KCTD15 – BTB domain-containing protein in Gallus gallus

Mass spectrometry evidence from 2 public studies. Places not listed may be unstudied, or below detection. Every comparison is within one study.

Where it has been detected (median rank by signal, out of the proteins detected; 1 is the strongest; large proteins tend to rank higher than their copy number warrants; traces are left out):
chondrogenic micromass culture: rank 1500 of 5900 (1 study)
midbrain: rank 3800 of 5800 (1 study)

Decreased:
day 15 vs day 1 of chondrogenic culture [chondrogenic micromass cultures from chicken embryonic limb bud chondroprogenitor cells]: 5.3-fold (n=3)
day 6 vs day 1 of chondrogenic culture [chondrogenic micromass cultures from chicken embryonic limb bud chondroprogenitor cells]: 1.8-fold (n=3)